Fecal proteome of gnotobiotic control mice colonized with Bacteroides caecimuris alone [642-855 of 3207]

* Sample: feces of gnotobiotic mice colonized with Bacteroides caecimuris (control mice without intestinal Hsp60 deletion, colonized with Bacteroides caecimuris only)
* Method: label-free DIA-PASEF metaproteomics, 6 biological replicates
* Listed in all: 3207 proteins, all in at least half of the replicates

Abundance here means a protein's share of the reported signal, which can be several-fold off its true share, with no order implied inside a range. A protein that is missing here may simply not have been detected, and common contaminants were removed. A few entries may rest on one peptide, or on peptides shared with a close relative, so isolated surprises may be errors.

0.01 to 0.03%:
gene	accession	protein	organism
A4V03_00265	A0A1C7GV36	Esterase	Bacteroides caecimuris
A4V03_00460	A0A1C7GX93	RagB/SusD family nutrient uptake outer membrane protein	Bacteroides caecimuris
A4V03_00475	A0A1C7GVB9	Carbohydrate-binding protein	Bacteroides caecimuris
A4V03_00725	A0A1C7GVA8	OmpH family outer membrane protein	Bacteroides caecimuris
A4V03_00810	A0A1C7GY60	Transcriptional regulator	Bacteroides caecimuris
A4V03_00830	A0A1C7GWX3	argininosuccinate synthase	Bacteroides caecimuris
A4V03_00940	A0A1C7GXJ5	Phospholipase	Bacteroides caecimuris
A4V03_01040	A0A1C7GUV0	AhpC/TSA family protein	Bacteroides caecimuris
A4V03_01285	A0A1C7GVW1	Type IX secretion system protein PorV domain-containing protein	Bacteroides caecimuris
A4V03_01290	A0A1C7GXS2	DUF4369 domain-containing protein	Bacteroides caecimuris
A4V03_01295	A0A1C7GX52	Thioredoxin domain-containing protein	Bacteroides caecimuris
A4V03_01305	A0A1C7GVP7	Thioredoxin domain-containing protein	Bacteroides caecimuris
A4V03_01350	A0A1C7GVX4	Adenylosuccinate lyase	Bacteroides caecimuris
A4V03_01420	A0A1C7GX73	Metallophosphatase	Bacteroides caecimuris
A4V03_01475	A0A1C7GX89	Energy transducer TonB	Bacteroides caecimuris
A4V03_01500	A0A1C7GXB9	Hemolysin secretion protein D	Bacteroides caecimuris
A4V03_01570	A0A1C7GV30	DJ-1 family protein	Bacteroides caecimuris
A4V03_01630	A0A1C7GV40	chorismate mutase	Bacteroides caecimuris
A4V03_02160	A0A1C7H706	DUF5123 domain-containing protein	Bacteroides caecimuris
A4V03_02165	A0A1C7H6T6	RagB/SusD family nutrient uptake outer membrane protein	Bacteroides caecimuris
A4V03_02170	A0A1C7GY93	SusC/RagA family TonB-linked outer membrane protein	Bacteroides caecimuris
A4V03_02200	A0A1C7GW00	FprA family A-type flavoprotein	Bacteroides caecimuris
A4V03_02315	A0A1C7GW70	SusC/RagA family TonB-linked outer membrane protein	Bacteroides caecimuris
A4V03_02320	A0A1C7GW18	RagB/SusD family nutrient uptake outer membrane protein	Bacteroides caecimuris
A4V03_02325	A0A1C7GW33	SusC/RagA family TonB-linked outer membrane protein	Bacteroides caecimuris
A4V03_02570	A0A1C7GY05	Phosphoribosylformylglycinamidine cyclo-ligase	Bacteroides caecimuris
A4V03_02575	A0A1C7GZ15	LemA family protein	Bacteroides caecimuris
A4V03_02630	A0A1C7GZ41	Flotillin	Bacteroides caecimuris
A4V03_02655	A0A1C7GYC7	Aminoglycoside phosphotransferase	Bacteroides caecimuris
A4V03_02725	A0A1C7GWE3	Peptidase M3	Bacteroides caecimuris
A4V03_02740	A0A1C7GWA6	SH3 domain-containing protein	Bacteroides caecimuris
A4V03_02840	A0A1C7GWF7	4-alpha-glucanotransferase	Bacteroides caecimuris
A4V03_03955	A0A1C7GWY6	Acyl dehydratase	Bacteroides caecimuris
A4V03_04130	A0A1C7GX70	site-specific DNA-methyltransferase (adenine-specific)	Bacteroides caecimuris
A4V03_04140	A0A1C7GYK9	SIR2 family protein	Bacteroides caecimuris
A4V03_04235	A0A1C7GZ81	Nodulation efficiency protein D (NfeD)	Bacteroides caecimuris
A4V03_04370	A0A1C7GX38	HIT family protein	Bacteroides caecimuris
A4V03_04440	A0A1C7H7C8	AAA family ATPase	Bacteroides caecimuris
A4V03_04755	A0A1C7H526	tryptophan synthase	Bacteroides caecimuris
A4V03_04765	A0A1C7GWN2	Potassium transporter	Bacteroides caecimuris
A4V03_04770	A0A1C7H7Y4	Beta-galactosidase	Bacteroides caecimuris
A4V03_04820	A0A1C7GXA9	Uncharacterized protein	Bacteroides caecimuris
A4V03_05695	A0A1C7H0P5	Esterase family protein	Bacteroides caecimuris
A4V03_06275	A0A1C7H113	Dihydroorotase	Bacteroides caecimuris
A4V03_06400	A0A1C7GZR5	Efflux transporter outer membrane subunit	Bacteroides caecimuris
A4V03_06780	A0A1C7GYH1	SusC/RagA family TonB-linked outer membrane protein	Bacteroides caecimuris
A4V03_06830	A0A1C7H821	S-layer protein	Bacteroides caecimuris
A4V03_06840	A0A1C7GYH7	DUF5018 domain-containing protein	Bacteroides caecimuris
A4V03_06845	A0A1C7H0L0	RagB/SusD family nutrient uptake outer membrane protein	Bacteroides caecimuris
A4V03_07005	A0A1C7GY76	Long-chain fatty acid--CoA ligase	Bacteroides caecimuris
A4V03_07080	A0A1C7H1F1	Cytochrome ubiquinol oxidase subunit I	Bacteroides caecimuris
A4V03_08485	A0A1C7GZB3	Uncharacterized protein	Bacteroides caecimuris
A4V03_08555	A0A1C7GZ14	Agmatine deiminase	Bacteroides caecimuris
A4V03_08855	A0A1C7H0Z6	DNA mismatch repair protein MutT	Bacteroides caecimuris
A4V03_08925	A0A1C7H106	Tetratricopeptide repeat protein	Bacteroides caecimuris
A4V03_09125	A0A1C7H110	Flavin reductase	Bacteroides caecimuris
A4V03_09850	A0A1C7H2R9	DUF4906 domain-containing protein	Bacteroides caecimuris
A4V03_09875	A0A1C7H206	DUF3575 domain-containing protein	Bacteroides caecimuris
A4V03_09920	A0A1C7H1F0	Rpn family recombination-promoting nuclease/putative transposase	Bacteroides caecimuris
A4V03_10000	A0A1C7H1L1	Capsule biosynthesis protein	Bacteroides caecimuris
A4V03_10035	A0A1C7GZQ7	PspC family transcriptional regulator	Bacteroides caecimuris
A4V03_10080	A0A1C7H1I2	RNA polymerase Rpb6	Bacteroides caecimuris
A4V03_10265	A0A1C7H020	5-aminoimidazole-4-carboxamide ribonucleotide transformylase	Bacteroides caecimuris
A4V03_10290	A0A1C7GZ92	Bifunctional 4-hydroxy-2-oxoglutarate aldolase/2-dehydro-3-deoxy-phosphogluconate aldolase	Bacteroides caecimuris
A4V03_10440	A0A1C7H2C5	Inner membrane protein	Bacteroides caecimuris
A4V03_10530	A0A1C7H018	ATPase V	Bacteroides caecimuris
A4V03_10550	A0A1C7H0B1	DUF2764 domain-containing protein	Bacteroides caecimuris
A4V03_10800	A0A1C7H2E6	Uncharacterized protein	Bacteroides caecimuris
A4V03_10905	A0A1C7H0F8	RidA family protein	Bacteroides caecimuris
A4V03_10980	A0A1C7H2J9	Capsule biosynthesis protein	Bacteroides caecimuris
A4V03_11195	A0A1C7H3D0	OmpA-like domain-containing protein	Bacteroides caecimuris
A4V03_11235	A0A1C7H2P6	Prokaryotic RING finger family 4	Bacteroides caecimuris
A4V03_11535	A0A1C7H0Q5	DUF2807 domain-containing protein	Bacteroides caecimuris
A4V03_12430	A0A1C7H0T1	Phage tail protein	Bacteroides caecimuris
A4V03_12435	A0A1C7H132	Biotin carboxyl carrier protein of acetyl-CoA carboxylase	Bacteroides caecimuris
A4V03_12440	A0A1C7H0W5	Glutaconyl-CoA decarboxylase subunit beta	Bacteroides caecimuris
A4V03_12745	A0A1C7H3G4	Uncharacterized protein	Bacteroides caecimuris
A4V03_12820	A0A1C7H316	alpha-L-fucosidase	Bacteroides caecimuris
A4V03_12875	A0A1C7H323	3-isopropylmalate dehydrogenase	Bacteroides caecimuris
A4V03_13005	A0A1C7H1D2	Glucose-1-phosphate thymidylyltransferase	Bacteroides caecimuris
A4V03_13010	A0A1C7H169	dTDP-glucose 4,6-dehydratase	Bacteroides caecimuris
A4V03_13035	A0A1C7H1F5	Phosphohydrolase	Bacteroides caecimuris
A4V03_13055	A0A1C7H144	YicC family protein	Bacteroides caecimuris
A4V03_13100	A0A1C7H5K8	Anaerobic ribonucleoside-triphosphate reductase	Bacteroides caecimuris
A4V03_13145	A0A1C7H1H7	Uncharacterized protein	Bacteroides caecimuris
A4V03_13165	A0A1C7H164	Uncharacterized protein	Bacteroides caecimuris
A4V03_13230	A0A1C7H172	prolyl oligopeptidase	Bacteroides caecimuris
A4V03_13320	A0A1C7H1K9	Efflux transporter periplasmic adaptor subunit	Bacteroides caecimuris
A4V03_13325	A0A1C7H3N6	CusA/CzcA family heavy metal efflux RND transporter	Bacteroides caecimuris
A4V03_13375	A0A1C7H3P5	Transcriptional regulator	Bacteroides caecimuris
A4V03_13470	A0A1C7H3C2	NADH:flavin oxidoreductase	Bacteroides caecimuris
A4V03_13830	A0A1C7H0V2	Vitamin B12-dependent ribonucleotide reductase	Bacteroides caecimuris
A4V03_14270	A0A1C7H1Y8	DUF4954 domain-containing protein	Bacteroides caecimuris
A4V03_15545	A0A1C7H247	Efflux transporter periplasmic adaptor subunit	Bacteroides caecimuris
A4V03_15720	A0A1C7H272	Glutamine cyclotransferase	Bacteroides caecimuris
A4V03_16005	A0A1C7H5M1	Alpha-galactosidase	Bacteroides caecimuris
A4V03_16125	A0A1C7H2U0	Efflux transporter periplasmic adaptor subunit	Bacteroides caecimuris
A4V03_16680	A0A1C7H5C0	mannose-1-phosphate guanylyltransferase	Bacteroides caecimuris
A4V03_16685	A0A1C7H508	AMP-binding protein	Bacteroides caecimuris
A4V03_16690	A0A1C7H551	DNA-binding protein	Bacteroides caecimuris
A4V03_16915	A0A1C7H378	Nucleoside hydrolase	Bacteroides caecimuris
A4V03_16935	A0A1C7H2A5	Outer membrane lipoprotein BamD-like domain-containing protein	Bacteroides caecimuris
A4V03_17600	A0A1C7H3F9	Arabinan endo-1,5-alpha-L-arabinosidase	Bacteroides caecimuris
A4V03_17790	A0A1C7H2Q8	DUF3823 domain-containing protein	Bacteroides caecimuris
A4V03_17800	A0A1C7H5X5	SusC/RagA family TonB-linked outer membrane protein	Bacteroides caecimuris
A4V03_18275	A0A1C7H5L8	Polymer-forming cytoskeletal protein	Bacteroides caecimuris
A4V03_18595	A0A1C7H415	S9 family peptidase	Bacteroides caecimuris
A4V03_18760	A0A1C7H400	RagB/SusD family nutrient uptake outer membrane protein	Bacteroides caecimuris
A4V03_19045	A0A1C7H5V0	Multidrug transporter	Bacteroides caecimuris
A4V03_19050	A0A1C7H4A9	Multidrug transporter AcrB	Bacteroides caecimuris
A4V03_19055	A0A1C7H6Q6	Efflux transporter periplasmic adaptor subunit	Bacteroides caecimuris
A4V03_19350	A0A1C7H468	Sel1 repeat family protein	Bacteroides caecimuris
A4V03_19440	A0A1C7H4E9	Alpha-galactosidase	Bacteroides caecimuris
A4V03_19475	A0A1C7H4H4	Rpn family recombination-promoting nuclease/putative transposase	Bacteroides caecimuris
A4V03_19490	A0A1C7H7H2	Minor fimbrium subunit Mfa1 C-terminal domain-containing protein	Bacteroides caecimuris
A4V03_19570	A0A1C7H6J3	GatB/YqeY domain-containing protein	Bacteroides caecimuris
A4V03_19720	A0A1C7H712	Glutaminase	Bacteroides caecimuris
A4V03_20070	A0A1C7H6G9	TonB-dependent receptor	Bacteroides caecimuris
Acadm	P45952	Medium-chain specific acyl-CoA dehydrogenase, mitochondrial	Mus musculus
Alpg	P24823	Alkaline phosphatase, germ cell type	Mus musculus
Anxa7	Q07076	Annexin A7	Mus musculus
Apeh	Q8R146	Acylamino-acid-releasing enzyme	Mus musculus
Aqp1	Q02013	Aquaporin-1	Mus musculus
argF'	A0A1C7GVL6	N-succinylornithine carbamoyltransferase	Bacteroides caecimuris
argS	A0A1C7H5A5	Arginine--tRNA ligase	Bacteroides caecimuris
Arsb	P50429	Arylsulfatase B	Mus musculus
atpA	A0A1C7GZE3	V-type ATP synthase alpha chain	Bacteroides caecimuris
Bpifa2	P07743	BPI fold-containing family A member 2	Mus musculus
Bsg	P18572	Basigin	Mus musculus
Bst1	Q64277	ADP-ribosyl cyclase/cyclic ADP-ribose hydrolase 2	Mus musculus
Ca2	P00920	Carbonic anhydrase 2	Mus musculus
Calr	P14211	Calreticulin	Mus musculus
Cd63	P41731	CD63 antigen	Mus musculus
Ces2e	Q8BK48	Pyrethroid hydrolase Ces2e	Mus musculus
clpP	A0A1C7GVI4	ATP-dependent Clp protease proteolytic subunit	Bacteroides caecimuris
Cox6c	Q9CPQ1	Cytochrome c oxidase subunit 6C	Mus musculus
cysS	A0A1C7H4C6	Cysteine--tRNA ligase	Bacteroides caecimuris
dapA	A0A1C7H1D1	4-hydroxy-tetrahydrodipicolinate synthase	Bacteroides caecimuris
Dld	O08749	Dihydrolipoyl dehydrogenase, mitochondrial	Mus musculus
Enpp7	Q3TIW9	Ectonucleotide pyrophosphatase/phosphodiesterase family member 7	Mus musculus
Fabp6	P51162	Gastrotropin	Mus musculus
Fbxl17	Q9QZN1	F-box/LRR-repeat protein 17	Mus musculus
ftsZ	A0A1C7H4C3	Cell division protein FtsZ	Bacteroides caecimuris
gcvP	A0A1C7GYH0	Glycine dehydrogenase (decarboxylating)	Bacteroides caecimuris
Gmds	Q8K0C9	GDP-mannose 4,6 dehydratase	Mus musculus
Gprc5a	Q8BHL4	Retinoic acid-induced protein 3	Mus musculus
grpE	A0A1C7GXP2	Protein GrpE	Bacteroides caecimuris
Gstm1/Gstm2/Gstm5	P10649	Glutathione S-transferase Mu 1	Mus musculus
gyrB	A0A1C7H4B6	DNA gyrase subunit B	Bacteroides caecimuris
Hbb-b1	P02088	Hemoglobin subunit beta-1	Mus musculus
hisS	A0A1C7H3H3	Histidine--tRNA ligase	Bacteroides caecimuris
Ighv1-84	P06327	Immunoglobulin heavy variable 1-84	Mus musculus
Igkv12-41	P01635	Immunoglobulin kappa chain variable 12-41	Mus musculus
ilvD	A0A1C7H585	Dihydroxy-acid dehydratase	Bacteroides caecimuris
ilvN	A0A1C7H3T9	Acetolactate synthase small subunit	Bacteroides caecimuris
ispE	A0A1C7H2Q9	4-diphosphocytidyl-2-C-methyl-D-erythritol kinase	Bacteroides caecimuris
Lamp1	P11438	Lysosome-associated membrane glycoprotein 1	Mus musculus
Lcn3	Q62471	Vomeronasal secretory protein 1	Mus musculus
Ldha	P06151	L-lactate dehydrogenase A chain	Mus musculus
leuA	A0A1C7H3G6	2-isopropylmalate synthase	Bacteroides caecimuris
Lmod3	E9QA62	Leiomodin-3	Mus musculus
Lrrc17	Q9CXD9	Leucine-rich repeat-containing protein 17	Mus musculus
lysA	A0A1C7H0I1	Diaminopimelate decarboxylase	Bacteroides caecimuris
Mal2	Q8BI08	Protein MAL2	Mus musculus
Mdh1	P14152	Malate dehydrogenase, cytoplasmic	Mus musculus
Med17	Q8VCD5	Mediator of RNA polymerase II transcription subunit 17	Mus musculus
mraY	A0A1C7H4H7	Phospho-N-acetylmuramoyl-pentapeptide-transferase	Bacteroides caecimuris
Mug1	P28665	Murinoglobulin-1	Mus musculus
Ncstn	P57716	Nicastrin	Mus musculus
Nme1/Nme2	P15532	Nucleoside diphosphate kinase A	Mus musculus
Nod2	Q8K3Z0	Nucleotide-binding oligomerization domain-containing protein 2	Mus musculus
Npc1l1	Q6T3U4	NPC1-like intracellular cholesterol transporter 1	Mus musculus
nusB	A0A1C7GWG0	Transcription antitermination factor NusB	Bacteroides caecimuris
Ofd1	Q80Z25	Centriole and centriolar satellite protein OFD1	Mus musculus
P01723	P01723	Ig lambda-1 chain V region	Mus musculus
P84750	P84750	Ig kappa chain V region Mem5	Mus musculus
pdxA	A0A1C7GY19	4-hydroxythreonine-4-phosphate dehydrogenase PdxA	Bacteroides caecimuris
pdxB	A0A1C7H644	Erythronate-4-phosphate dehydrogenase	Bacteroides caecimuris
pfkA	A0A1C7H3D1	ATP-dependent 6-phosphofructokinase	Bacteroides caecimuris
proA	A0A1C7GXG1	Gamma-glutamyl phosphate reductase	Bacteroides caecimuris
psd	A0A1C7H1Z3	Phosphatidylserine decarboxylase proenzyme	Bacteroides caecimuris
Pttg1ip	Q8R143	Pituitary tumor-transforming gene 1 protein-interacting protein	Mus musculus
purD	A0A1C7H3M5	Phosphoribosylamine--glycine ligase	Bacteroides caecimuris
purE	A0A1C7H4W3	N5-carboxyaminoimidazole ribonucleotide mutase	Bacteroides caecimuris
purU	A0A1C7H7N3	Formyltetrahydrofolate deformylase	Bacteroides caecimuris
pyrD	A0A1C7GZ01	Dihydroorotate dehydrogenase	Bacteroides caecimuris
pyrH	A0A1C7H3Q6	Uridylate kinase	Bacteroides caecimuris
pyrK	A0A1C7GZ00	Dihydroorotate dehydrogenase B (NAD(+)), electron transfer subunit	Bacteroides caecimuris
Pzp	Q61838	Pregnancy zone protein	Mus musculus
recA	A0A1C7GYY3	Protein RecA	Bacteroides caecimuris
Rgn	Q64374	Regucalcin	Mus musculus
Rhoc/Rhoa	Q62159	Rho-related GTP-binding protein RhoC	Mus musculus
ribBA	A0A1C7H290	Riboflavin biosynthesis protein RibBA	Bacteroides caecimuris
ribH	A0A1C7GW94	6,7-dimethyl-8-ribityllumazine synthase	Bacteroides caecimuris
rplT	A0A1C7H193	Large ribosomal subunit protein bL20	Bacteroides caecimuris
rpmA	A0A1C7GXV9	Large ribosomal subunit protein bL27	Bacteroides caecimuris
rpsR	A0A1C7H1J0	Small ribosomal subunit protein bS18	Bacteroides caecimuris
rpsU	A0A1C7H4R6	Small ribosomal subunit protein bS21	Bacteroides caecimuris
rsxC	A0A1C7GZL2	Ion-translocating oxidoreductase complex subunit C	Bacteroides caecimuris
secY	A0A1C7H4K9	Protein translocase subunit SecY	Bacteroides caecimuris
Serpina1d	Q00897	Alpha-1-antitrypsin 1-4	Mus musculus
Serpina1e	Q00898	Alpha-1-antitrypsin 1-5	Mus musculus
Siae	P70665	Sialate O-acetylesterase	Mus musculus
Slc25a5	P51881	ADP/ATP translocase 2	Mus musculus
Slc26a3	Q9WVC8	Chloride anion exchanger	Mus musculus
Slc39a4	Q78IQ7	Zinc transporter ZIP4	Mus musculus
Slc5a1	Q8C3K6	Sodium/glucose cotransporter 1	Mus musculus
Susd2	Q9DBX3	Sushi domain-containing protein 2	Mus musculus
Tf	Q921I1	Serotransferrin	Mus musculus
topA	A0A1C7H5N3	DNA topoisomerase 1	Bacteroides caecimuris
Tpi1	P17751	Triosephosphate isomerase	Mus musculus
tyrS	A0A1C7H3V5	Tyrosine--tRNA ligase	Bacteroides caecimuris
Usp45	Q8K387	Ubiquitin carboxyl-terminal hydrolase 45	Mus musculus
Vdac3	Q60931	Non-selective voltage-gated ion channel VDAC3	Mus musculus